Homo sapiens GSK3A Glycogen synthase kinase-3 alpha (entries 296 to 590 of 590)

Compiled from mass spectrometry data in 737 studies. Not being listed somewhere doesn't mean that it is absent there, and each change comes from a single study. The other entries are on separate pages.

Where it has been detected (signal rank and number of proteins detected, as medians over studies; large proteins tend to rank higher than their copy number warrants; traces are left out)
- AML cells: #3000 of 5700 (2 studies, 2800 to 3300)
- OVCAR-8 cells: #3200 of 6300 (2 studies, 2700 to 3800)
- HCT-15 cells: #3000 of 5400 (1 study)
- SW48 cells: #2400 of 3400 (1 study)
- KM12SM cells: #3300 of 6700 (1 study)
- keratinocytes: #2600 of 4000 (2 studies, 2500 to 2600)
- chronic lymphocytic leukemia cells: #2500 of 3600 (2 studies, 2000 to 2900)
- A431 cells: #3700 of 8000 (2 studies, 2400 to 4900)
- intermediate monocytes: #2600 of 4100 (1 study)
- brain endothelial cells: #3800 of 8500 (1 study)
- lung tumor: #3100 of 5800 (2 studies, 2500 to 3800)
- cancer cell lines: #3400 of 6600 (1 study)
- NCI-H2030 cells: #3100 of 5600 (2 studies)
- THP-1 cells (Homo sapiens with Semliki Forest virus): #2900 of 4900 (1 study)
- SNU-387 cells: #3300 of 6300 (2 studies, 2600 to 4000)
- Huh7 cells (Homo sapiens with Severe acute respiratory syndrome coronavirus 2): #3600 of 7600 (1 study)
- OCI-Ly1 cells: #3700 of 7900 (1 study)
- synovial membrane: #3500 of 7000 (1 study)
- urinary bladder: #2800 of 4600 (1 study)
- HPAF-II cells: #2900 of 4900 (1 study)
- testis: #3200 of 5700 (1 study)
- foreskin fibroblasts: #4000 of 9000 (1 study)
- neural stem cells: #3800 of 8400 (2 studies, 3600 to 4100)
- mobilized peripheral blood CD34+ cells: #3800 of 8300 (1 study)
- MCF10A cells: #3600 of 7200 (5 studies, 2800 to 4000)
- KBM-7 cells: #3700 of 7500 (1 study)
- luminal progenitor cells: #3200 of 5800 (1 study)
- HBEC3-KT cells: #2900 of 4600 (1 study)
- cardiac fibroblasts: #2700 of 3900 (1 study)
- PANC-1 cells: #3600 of 7200 (4 studies, 2800 to 4000)
- HT-1080 cells: #3900 of 8200 (3 studies, 2800 to 4300)
- monocyte-derived mature dendritic cells: #2600 of 3800 (1 study)
- HFF-1 cells: #3600 of 7200 (2 studies)
- NCI-H1975 cells: #3800 of 7900 (1 study)
- Kasumi-1 cells: #3100 of 5200 (2 studies, 2400 to 3700)
- liver endothelial cells: #3900 of 8400 (1 study)
- lung endothelial cells: #4000 of 8500 (1 study)
- endothelial colony forming cells: #3900 of 8300 (1 study)
- NIH:OVCAR-3 cells: #3000 of 4900 (1 study)
- ES-2 cells: #3000 of 4800 (1 study)
- leukemic stem/progenitor cells: #3800 of 7800 (1 study)
- H460 cells: #3500 of 6500 (1 study)
- ARPE-19 cells: #3500 of 6600 (2 studies, 3200 to 3800)
- hippocampal graft (Homo sapiens with Mus musculus): #3800 of 7600 (1 study)
- MelJuSo cells: #3500 of 6700 (1 study)
- KM12C cells: #3600 of 6800 (1 study)
- K029A cells: #3500 of 6600 (1 study)
- Huh7 cells: #3800 of 7600 (7 studies, 3200 to 4700)
- TEX cells: #3600 of 6800 (1 study)
- U2OS cells: #3600 of 6700 (9 studies, middle half 2900 to 4400)
- RPTEC/TERT1 cells: #2800 of 4000 (1 study)
- left atrium: #3200 of 5300 (1 study)
- ovarian tumor: #4000 of 8100 (2 studies, 2800 to 5100)
- monocyte-derived macrophages: #3300 of 5800 (3 studies, 2900 to 3700)
- Caco-2 cells (Homo sapiens with Severe acute respiratory syndrome coronavirus 2): #3500 of 6300 (2 studies)
- PSN1 cells: #4200 of 8900 (1 study)
- pancreas: #3500 of 6300 (2 studies, 2900 to 4100)
- Calu-3 cells: #3800 of 7400 (2 studies, 3300 to 4400)
- kidney tubules: #3100 of 5000 (1 study)
- SKOV3-IP1 cells: #3500 of 6300 (1 study)
- DKFZ-BT40 cells: #3300 of 5600 (1 study)
- peripheral blood leukemia cells: #3300 of 5600 (1 study)
- Capan-2 cells: #3100 of 4900 (1 study)
- iPSC-derived retinal pigment epithelium: #3900 of 7600 (1 study)
- colorectal tumor: #4000 of 8000 (2 studies, 3800 to 4200)
- kidney endothelial cells: #4100 of 8500 (1 study)
- ovarian clear cell carcinoma cells: #3500 of 6100 (1 study)
- UT-7 cells: #3400 of 5900 (1 study)
- MUTZ-3 cells: #2900 of 4200 (1 study)
- cancer-associated fibroblasts: #3700 of 6700 (2 studies, 3400 to 3900)
- A375 cells: #3500 of 6000 (12 studies, middle half 3100 to 3800)
- 22Rv1 cells: #3500 of 6000 (3 studies, 3200 to 3600)
- carotid atherosclerotic plaque: #3000 of 4400 (1 study)
- naive pluripotent stem cells: #2900 of 4300 (1 study)
- SK-N-BE(2) cells: #3700 of 6600 (2 studies, 3600 to 3700)
- glioblastoma cells: #3800 of 7200 (3 studies, 3000 to 3900)
- skin: #3300 of 5200 (1 study)
- HaCaT cells: #4100 of 8400 (3 studies, 3600 to 4900)
- MEG-01 cells: #3900 of 7300 (2 studies, 3600 to 4100)
- right atrium: #3300 of 5200 (2 studies, 3200 to 3300)
- HepG2 cells: #4000 of 7700 (13 studies, middle half 3600 to 4200)
- brain organoids (Homo sapiens with Oropouche virus): #3300 of 5200 (1 study)
- DAOY cells: #3500 of 5900 (2 studies, 2200 to 4800)
- PNT1A cells: #3300 of 5300 (1 study)
- SW620 cells: #3800 of 6800 (3 studies, 3000 to 5200)
- MDA-MB-468 cells: #3600 of 6200 (4 studies, 2500 to 3800)
- KG-1a cells: #3500 of 6000 (1 study)
- KCNR cells: #4300 of 8700 (1 study)
- MEL202 R625G-DEG cells: #4100 of 7900 (1 study)
- tumor pericytes: #3400 of 5600 (1 study)
- prostate cancer organoids: #3900 of 7100 (1 study)
- MDA-MB-231-LM2 cells: #3400 of 5600 (1 study)
- BT40 cells: #3100 of 4600 (1 study)
- coronary artery endothelial cells: #3200 of 4800 (1 study)
- colon: #3500 of 5800 (2 studies, 2400 to 4600)
- SK-BR-3 cells: #3400 of 5600 (1 study)
- lung adenocarcinoma cells: #3900 of 7100 (2 studies, 2900 to 4900)
- NCI-H292 cells: #3600 of 6000 (1 study)
- Mast97 cells: #4300 of 8700 (1 study)
- colorectal adenoma: #3700 of 6300 (2 studies, 3200 to 4100)
- MCF7 and T47D cells: #4000 of 7400 (1 study)
- umbilical vein endothelial cells: #3700 of 6200 (2 studies, 3200 to 4100)
- retinal pigment epithelium: #3900 of 7100 (1 study)
- MM.1S cells: #3600 of 6100 (4 studies, 2900 to 5400)
- Panc 10.05 cells: #3400 of 5500 (1 study)
- gastric cancer cell lines: #4000 of 7500 (1 study)
- liver sinusoidal endothelial cells: #3900 of 6800 (1 study)
- colon cancer cells: #3700 of 6100 (1 study)
- UM-UC-3 cells: #3400 of 5200 (1 study)
- iPSC-derived cardiomyocytes: #3800 of 6500 (3 studies, 1900 to 4700)
- H4 cells: #3400 of 5100 (1 study)
- A375R cells: #3500 of 5600 (1 study)
- HFFF-TERT fibroblasts (Homo sapiens with human cytomegalovirus): #4000 of 7300 (1 study)
- fibroblasts: #4000 of 7000 (4 studies, 2600 to 4800)
- cervical squamous cell carcinoma cells: #3800 of 6300 (1 study)
- HaCaT cells (Homo sapiens with Human alphaherpesvirus 1): #3600 of 5800 (1 study)
- SET-2 cells: #3700 of 5900 (1 study)
- tonsil: #3400 of 5000 (1 study)
- WM239A cells: #4100 of 7200 (1 study)
- cholangiocytes: #4200 of 7500 (1 study)
- TIG-3 cells: #3900 of 6700 (1 study)
- KG-1 cells: #3700 of 6000 (1 study)
- giant cell tumor of bone cells: #4100 of 7000 (1 study)
- dermal microvascular endothelial cells: #3900 of 6700 (2 studies, 3800 to 4100)
- NCI-H1568 cells: #4100 of 7200 (1 study)
- patient-derived tumoroids: #3900 of 6600 (1 study)
- JJN-3 cells: #4500 of 8400 (1 study)
- bone marrow mesenchymal stromal cells: #3700 of 5800 (1 study)
- bone marrow mesenchymal stem cells: #4100 of 7100 (1 study)
- articular chondrocytes: #4200 of 7200 (1 study)
- osteosarcoma cells: #4100 of 7100 (1 study)
- MD55A3 cells: #4300 of 7700 (1 study)
- fibroblasts (Homo sapiens with Murine respirovirus): #4200 of 7300 (1 study)
- EOL-1 cells: #3800 of 5900 (1 study)
- breast: #4000 of 6600 (2 studies, 3500 to 4600)
- synovial fibroblasts: #3800 of 6000 (1 study)
- EBC-1 cells: #4200 of 7100 (1 study)
- NCI-H929 cells: #4600 of 8500 (1 study)
- dermal fibroblasts: #3900 of 6100 (4 studies, 3200 to 4500)
- kidney cortex: #3900 of 6200 (1 study)
- SD-1 cells: #3800 of 5700 (1 study)
- colon organoids: #4300 of 7500 (1 study)
- GAMG cells: #4200 of 7000 (2 studies, 3800 to 4500)
- ML-2 cells: #3800 of 5800 (1 study)
- SW1463 cells: #4700 of 8600 (1 study)
- liver: #4400 of 7500 (2 studies, 3900 to 4800)
- exocrine pancreas parenchyma: #3900 of 5900 (1 study)
- OE33 cells: #3700 of 5500 (1 study)
- Ishikawa cells: #4200 of 6800 (1 study)
- OCI-AML2 cells: #4000 of 6100 (1 study)
- osteoblasts: #4300 of 7100 (1 study)
- Mono-Mac-6 cells: #4000 of 6000 (1 study)
- HMC3 cells: #4700 of 8200 (1 study)
- PLB-985 cells: #4000 of 5900 (1 study)
- OCI-AML5 cells: #4000 of 5900 (1 study)
- lung: #5200 of 9800 (2 studies, 5100 to 5200)
- MM6 cells: #4000 of 5900 (1 study)
- HEL92.1.7 cells: #4000 of 5800 (1 study)
- EGI-1 cells: #4000 of 5800 (1 study)
- SW1990 cells: #4500 of 7000 (1 study)
- iPSC-derived astrocytes (Homo sapiens with JC polyomavirus): #4700 of 7600 (1 study)
- PC-3 cells: #4600 of 7200 (4 studies, 3700 to 5200)
- colon goblet cells: #4400 of 6800 (1 study)
- kidney tubular epithelial cells: #5300 of 9200 (1 study)
- LM2 cells: #4800 of 7400 (1 study)
- fibroblasts (Homo sapiens with Human betaherpesvirus 5): #4600 of 6900 (1 study)
- RC-K8 cells: #4900 of 7800 (1 study)
- GSC456 glioblastoma stem cells: #4700 of 7000 (1 study)
- LNCaP AI cells: #4700 of 6700 (1 study)
- pancreatic tumor: #5000 of 7600 (1 study)
- embryoid bodies: #5600 of 9500 (1 study)
- Huh7 cells (Homo sapiens with MERS coronavirus): #4800 of 6900 (1 study)
- BT-20 cells: #5300 of 8100 (1 study)
- H441 cells: #5200 of 7700 (2 studies, 5200 to 5300)
- head and neck squamous cell carcinoma tumor: #5700 of 9200 (1 study)
- SU.86.86 cells: #5500 of 7900 (1 study)
- iPSC-derived macrophages: #6000 of 9100 (1 study)

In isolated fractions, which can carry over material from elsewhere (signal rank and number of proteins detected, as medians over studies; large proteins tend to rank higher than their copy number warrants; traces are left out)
- fetal cortex cerebroids, insoluble extracellular matrix fraction: #510 of 2500 (1 study)
- IMR-90 cells, soluble fraction: #1000 of 7100 (1 study)
- angular gyrus, Sarkosyl-soluble fraction: #1000 of 4000 (1 study)
- angular gyrus, sarkosyl-insoluble fraction: #1100 of 4000 (1 study)
- IMR-90 cells, insoluble fraction: #1600 of 7300 (1 study)
- A549 cells, late endosomes (Homo sapiens with Influenza A virus): #1700 of 7200 (1 study)
- NBL-S cells, plasma membrane: #1400 of 4800 (1 study)
- cerebral cortex, microvessels: #1700 of 6100 (1 study)
- HEK293F cells, cytoplasm: #1700 of 5700 (1 study)
- A549 cells, early endosomes (Homo sapiens with Influenza A virus): #1900 of 7400 (1 study)
- HEK293T cells, microsomes: #1800 of 6400 (1 study)
- fibroblasts, organelles (Homo sapiens with Murine respirovirus): #1900 of 6700 (1 study)

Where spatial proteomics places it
- nucleus: U2OS cells, CFBE41o- cells
- plasma membrane: HEK293 cells

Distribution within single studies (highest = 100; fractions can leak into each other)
- SK-BR-3 cells 100, LCC2 cells 94, HCC1187 cells 90, MCF7 cells 87, down to HCC1937 cells 51
- HCC1419 cells 100, MCF7 cells 81, HCC1143 cells 74, CAL-51 cells 70, down to HCC38 cells 49
- COR-L24 cells 100, TT cells 65, SU.86.86 cells 10, KYSE-270 cells 3
- SNU-182 cells 100, HLE cells 95, HLF cells 85, PLC/PRF/5 cells 84, down to HuH-6 cells 40
- BLM cells 100, K562 cells 99, SK-MEL-147 cells 98, MCF7 cells 88, down to NCI-H1975 cells 35
- MIA PaCa-2 cells 100, HPAC cells 95, PANC-1 cells 63, Panc 10.05 cells 63, down to AsPC-1 cells 30
- SNU-182 cells 100, HLE cells 95, HLF cells 85, PLC/PRF/5 cells 84, down to Huh-6 cells 40
- NCI-H23 cells culture medium 100, NCI-H1437 cells culture medium 81, NCI-H1975 cells culture medium 42
- fractions of HEK293T cells: whole 100, microsomes 88, REEP5-positive ER membrane vesicles 43
- fractions of MDA-MB-231 cells: small extracellular vesicles 100, blebbisomes 57, motile vesicles 57, large extracellular vesicles 25

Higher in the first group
- triple-negative breast tumor vs matched adjacent non-tumor tissue [surgically resected breast tissue from patients with triple-negative breast cancer]: 1.6-fold (n=9)
- SARS-CoV-2 infection (24 h) vs mock [human Calu-3 cells]: 1.9-fold (n=3)
- hESC-macrophage engraftment vs no macrophages, day 3 [engineered cardiac microtissues from human embryonic stem cell-derived cardiomyocytes and fibroblasts]: 1.6-fold (n=7)
- day 43 vs day 0 of differentiation [human cerebral organoids derived from stem cells]: 1.7-fold (n=4)
- day 70 vs day 0 of differentiation [human cerebral organoids derived from stem cells]: 2.3-fold (n=4)
- day 120 vs day 0 of differentiation [human cerebral organoids derived from stem cells]: 2.5-fold (n=4)
- cortical organoids (IDMA medium) vs undifferentiated iPSCs [10-week cortical organoids differentiated from human induced pluripotent stem cells vs human induced pluripotent stem cells (UCLiOO017-A-1 line)]: 4.1-fold (n=3)
- cortical organoids (BrainPhys medium) vs undifferentiated iPSCs [10-week cortical organoids differentiated from human induced pluripotent stem cells vs human induced pluripotent stem cells (UCLiOO017-A-1 line)]: 3.4-fold (n=3)
- conversion into adipocyte-like cells vs non-converted fibroblasts [normal human dermal fibroblasts cultured in vitro]: 3.5-fold (n=6)
- 14 days of differentiation (PBS) vs undifferentiated [human neural stem cells differentiated in culture for 14 days vs human neural stem cells in culture]: 1.7-fold (n=3)
- doxycycline-induced EWSR1-FLI1 knockdown vs untreated [human EW-1 Ewing sarcoma cells with doxycycline-inducible EWSR1-FLI1 shRNA]: 2.1-fold (n=3)
- MG132 vs DMSO in cysteine-free medium [human HEK293T cells]: 1.6-fold (n=4)
- LYSET knockout vs wild type [lysosomes purified from human HEK293T cells]: 2.3-fold (n=3)
- Ngn2-induced neurons (18 days) vs hiPSCs [human hiPSC-derived Ngn2-induced neurons vs human hiPSCs]: 3.6-fold (n=2)
- day 1 vs day 0 of neuronal differentiation [H9 human embryonic stem cells differentiating into induced neurons by NGN2 induction]: 1.4-fold (n=2)
- day 2 vs day 0 of neuronal differentiation [H9 human embryonic stem cells differentiating into induced neurons by NGN2 induction]: 1.5-fold (n=2)
- day 4 vs day 0 of neuronal differentiation [H9 human embryonic stem cells differentiating into induced neurons by NGN2 induction]: 1.5-fold (n=2)
- day 6 vs day 0 of neuronal differentiation [H9 human embryonic stem cells differentiating into induced neurons by NGN2 induction]: 1.7-fold (n=2); this study has 5 more such comparisons
- 9 days of differentiation vs undifferentiated iPSCs [human iPSC-derived NGN2-induced glial-free excitatory neurons (igNeurons) differentiated from iPSCs]: 2-fold (n=3)
- day 15 vs day 9 of differentiation [human iPSC-derived NGN2-induced glial-free excitatory neurons (igNeurons) differentiated from iPSCs]: 1.5-fold (n=3)
- day 40 neurons vs undifferentiated iPSCs [human iPSC-derived NGN2-induced glial-free excitatory neurons (igNeurons) differentiated from iPSCs]: 3.1-fold (n=3)
- day 7 of neuronal induction vs undifferentiated iPSCs [human iPSC-derived cells carrying doxycycline-inducible NGN2, cultured feeder-free]: 2.6-fold (n=3)
- day 14 of neuronal induction vs undifferentiated iPSCs [human iPSC-derived cells carrying doxycycline-inducible NGN2, cultured feeder-free]: 2.7-fold (n=3)
- iPSC 201B7 vs parental dermal fibroblasts [human induced pluripotent stem cells 201B7 vs human dermal fibroblasts HDF1388 in culture]: 1.7-fold (n=3)
- day 7 of neuronal differentiation vs undifferentiated iPSCs [human KOLF2.1J iPSCs differentiated into neurons in culture]: 1.7-fold (n=5)
- day 10 of neuronal differentiation vs undifferentiated iPSCs [human KOLF2.1J iPSCs differentiated into neurons in culture]: 2.4-fold (n=5)
- day 14 of neuronal differentiation vs undifferentiated iPSCs [human KOLF2.1J iPSCs differentiated into neurons in culture]: 3.4-fold (n=5)
- day 21 of neuronal differentiation vs undifferentiated iPSCs [human KOLF2.1J iPSCs differentiated into neurons in culture]: 3.6-fold (n=5)
- day 28 of neuronal differentiation vs undifferentiated iPSCs [human KOLF2.1J iPSCs differentiated into neurons in culture]: 4-fold (n=5)
- day 5 vs day 0 of doxycycline-induced NGN3 differentiation [human NGN3-inducible iPSC-derived neurons (NGN3m line) differentiated in culture]: 1.6-fold (n=3)
- ATP6V1E1 knockdown vs non-targeting control [lysosomes isolated by Lyso-IP from human K562 CRISPRi cells (total lysosomal extract)]: 1.8-fold (n=3)
- hepatocellular carcinoma tumor vs adjacent non-tumor tissue [liver tissue from patients with hepatocellular carcinoma]: 2.2-fold (n=124)
- hepatocellular carcinoma tumor vs matched adjacent non-tumor tissue [liver tissue of hepatocellular carcinoma patients]: 2-fold (n=8)
- day 15 of differentiation vs day 0, wild type [human LUHMES cells differentiated towards neurons in culture]: 2.5-fold (n=3)
- MDA-MB-231 triple-negative breast cancer cells vs non-tumorigenic MCF-10A cells [human MDA-MB-231 breast cancer cells vs human MCF-10A breast epithelial cells]: 2.6-fold (n=9)
- differentiation time point 10 vs time point 1 [human iPSC-derived patterned motor neurons]: 3.1-fold (n=2)
- differentiated vs undifferentiated, wild type [human SH-SY5Y neuroblastoma cells]: 1.6-fold (n=3)
- periprosthetic joint infection vs non-infectious arthroplasty failure [sonicate fluid from arthroplasty components removed at revision surgery from people]: 2.9-fold (n=24)
- 8 days vs 0 min of differentiation [human pluripotent stem cells differentiating into cerebral organoids]: 1.3-fold (n=4)
- day 90 vs day 60 [intact dorsal forebrain-enriched telencephalic organoids grown from human H9 embryonic stem cells]: 1.4-fold (n=3)

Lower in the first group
- 5 µM FRB44 vs untreated [patient-derived GNS166 glioma stem cells cultured as adherent neural stem cell cultures]: 1.5-fold (n=4)
- 5 µM FRB56 vs untreated [patient-derived GNS166 glioma stem cells cultured as adherent neural stem cell cultures]: 1.6-fold (n=4)
- 40 µM berberine vs DMSO control [human HCT116 colon cancer cells]: quantified only in control (n=3, technical repeats)
- MRPS27 knockout vs wild type [human HEK293 cells]: 1.6-fold (n=4)
- day 20 of HC3X differentiation vs day 0 undifferentiated [human induced pluripotent stem cells undergoing hepatogenic differentiation]: 1.6-fold (n=4)
- DMAG-17 (3 days) vs untreated [proliferative early-passage human IMR90 lung fibroblasts]: 2.5-fold (n=3)
- induced hepatocytes vs iPSCs, both control [induced hepatocytes differentiated from human iPSCs in culture vs human induced pluripotent stem cells]: 1.6-fold (n=5)
- day 11 of differentiation vs day 0 iPSCs [human Ff-I01 iPSCs differentiated into hepatocyte-like cells in 2D culture]: 1.3-fold (n=3)
- day 13 of differentiation vs day 0 iPSCs [human Ff-I01 iPSCs differentiated into hepatocyte-like cells in 2D culture]: 1.6-fold (n=3)
- day 17 of differentiation vs day 0 iPSCs [human Ff-I01 iPSCs differentiated into hepatocyte-like cells in 2D culture]: 2.4-fold (n=2)
- PMA vs untreated, in SNORD127-inactivated cells [human K562 cells with SNORD127 gene inactivated]: 1.6-fold (n=3)
- 5 uM brequinar (24 h) vs DMSO [human PaTu-8902 pancreatic cancer cells]: 1.4-fold (n=3)
- 500 nM brequinar (7 days) vs DMSO [human PaTu-8902 pancreatic cancer cells]: 1.5-fold (n=3)
- 5 uM brequinar (7 days) vs DMSO [human PaTu-8902 pancreatic cancer cells]: 1.5-fold (n=3)
- SW620 vs SW480 cells [human SW620 colorectal adenocarcinoma cells vs human SW480 colorectal adenocarcinoma cells]: 1.6-fold (n=3)
- reconditioning with whole blood vs decellularized [tissue-engineered human veins]: 1.6-fold (n=15)

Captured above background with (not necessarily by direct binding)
- p62 pull-down vs IgG control, untreated cells [anti-p62 immunoprecipitates from human A549 cells vs IgG control immunoprecipitates from human A549 cells]: 3.4-fold (n=4)
- AMP-Rlig1 pull-down vs bead control, unstressed cells [pull-downs with recombinant AMP-Rlig1 from lysates of human HEK293 Rlig1-knockout cells vs pull-downs with beads alone from lysates of human HEK293 Rlig1-knockout cells]: quantified only in AMP-Rlig1 (n=3)
- K57A-Rlig1 pull-down vs bead control, menadione-treated cells [pull-downs with recombinant K57A-Rlig1 from lysates of human HEK293 Rlig1-knockout cells vs pull-downs with beads alone from lysates of human HEK293 Rlig1-knockout cells]: quantified only in K57A-Rlig1 (n=3)
- XO44 probe vs no probe [XO44 kinase-probe pull-downs from human HEK293T cells]: quantified only in probe only (n=2)
- EV RNA-tagged pull-down vs control, 1 h co-incubation [RNA-binding protein pull-downs from human Jurkat T cells co-incubated with EVs from RBE cells]: 3.1-fold (n=3)
- EV RNA-tagged pull-down vs control, 3 h co-incubation [RNA-binding protein pull-downs from human Jurkat T cells co-incubated with EVs from RBE cells]: quantified only in EV RNA 3 h (n=3)
- EV RNA-tagged pull-down vs control, 5 h co-incubation [RNA-binding protein pull-downs from human Jurkat T cells co-incubated with EVs from RBE cells]: 6.4-fold (n=3)
- XO44 probe vs no-probe vehicle [XO44 probe pull-downs from human MV4-11 cells]: quantified only in Probe only (n=2)
- 1 µM XO44 probe vs no probe (DMSO only) [XO44 probe pull-downs from human MV4-11 cells]: 7.2-fold (n=2)
- endocytosed biotinylated capture vs control capture, normoxia [streptavidin pull-downs from human U87MG glioma cells]: 2.5-fold (n=3)

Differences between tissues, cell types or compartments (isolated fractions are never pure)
- nucleus vs cytosol, resting cells [Homo sapiens CD4+ T cells]: 4.3-fold lower (n=3)
- membrane/organelle fraction vs cytosol, resting cells [Homo sapiens CD4+ T cells]: 4-fold lower (n=3)
- isolated cerebral vessels vs bulk cortical tissue [cortical brain tissue of healthy adult humans]: 5.8-fold lower (n=4)
- cortical plate vs ventricular zone [microdissected layers of human developing neocortex]: 3.1-fold higher (n=4, technical repeats)
- cultured fibroblasts vs cultured keratinocytes [Homo sapiens]: 1.9-fold lower (n=5)
- foreskin fibroblasts vs H9 embryonic stem cells [Homo sapiens]: 1.7-fold higher (n=3)
- nuclear fraction vs cytoplasmic fraction [Homo sapiens HEK293F cells]: 3.4-fold lower (n=4)
- neurites vs somata, wild-type ZNF804A [Homo sapiens iPSC-derived cortical neurons]: 1.6-fold higher (n=5)
- KURAMOCHI vs NIHOVCAR3 cells [Homo sapiens]: 1.9-fold higher (n=6)
- MoVes vs small EVs [extracellular vesicles from human MDA-MB-231 breast cancer cells]: 1.7-fold lower (n=3)
- nucleus vs cytosol [human neural stem cells]: 1.6-fold lower (n=4)
- hSYN1::dTomato+ neurons vs SOX2::EGFP+ progenitors at day 40 [Homo sapiens]: 1.4-fold higher (n=3)
- hSYN1::dTomato+ neurons vs SOX2::EGFP+ progenitors at day 60 [Homo sapiens]: 1.6-fold higher (n=3)
- hSYN1::dTomato+ neurons vs SOX2::EGFP+ progenitors at day 90 [Homo sapiens]: 1.6-fold higher (n=3)
- hSYN1::dTomato+ neurons vs SOX2::EGFP+ progenitors at day 120 [Homo sapiens]: 1.7-fold higher (n=3)

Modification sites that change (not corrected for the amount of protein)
- S2 phosphorylation (P49840): 4 days vs 0 min of differentiation [human pluripotent stem cells differentiating into cerebral organoids]: 2.1-fold higher (n=4)
- S21 phosphorylation (P49840): 30 min anti-IgM stimulation vs unstimulated, both with DMSO solvent [human BL-2 Burkitt lymphoma cells]: 2.3-fold higher (n=2)
- S21 phosphorylation (P49840): CRP-XL (10 µg/ml, 5 min) vs resting [washed blood platelets from healthy adult volunteers]: 2.6-fold higher (n=5)
- S21 phosphorylation (P49840): 10% serum (10 min) vs untreated [human HaCaT cells]: 3.4-fold higher (n=4)
- S21 phosphorylation (P49840): Salmonella infection (30 min) vs uninfected [human HCT116 cells]: 1.7-fold higher (n=3)
- S21 phosphorylation (P49840): 10% serum (10 min) vs untreated [human HepG2 cells]: 1.8-fold higher (n=4)
- S21 phosphorylation (P49840): 2 µM rosiglitazone vs solvent control [differentiated human SGBS adipocytes at day 12]: 1.8-fold higher (n=4)
- S21 phosphorylation (P49840): 1Ins analog (10 nM, 15 min) vs unstimulated [human SH-SY5Y neuroblastoma cells, serum-starved for 4 h]: quantified only in 1Ins analog (n=6)
- T19 phosphorylation (P49840): CRP-XL (10 µg/ml, 5 min) vs resting [washed blood platelets from healthy adult volunteers]: 1.9-fold higher (n=5)
- Y279 phosphotyrosine (P49840): CRP-XL (10 µg/ml, 5 min) vs resting [washed blood platelets from healthy adult volunteers]: 1.4-fold lower (n=5)
- Y279 phosphotyrosine (P49840): BTK L528W vs wild-type BTK, both DMSO-treated [human TMD8 lymphoma cells expressing BTK]: 1.9-fold higher (n=2)
- Y279 phosphotyrosine (P49840): pirtobrutinib vs DMSO in wild-type BTK cells [human TMD8 lymphoma cells expressing BTK]: 3-fold higher (n=2)
- Y279 phosphotyrosine (P49840): pirtobrutinib vs DMSO in BTK L528W cells [human TMD8 lymphoma cells expressing BTK]: 1.9-fold higher (n=3)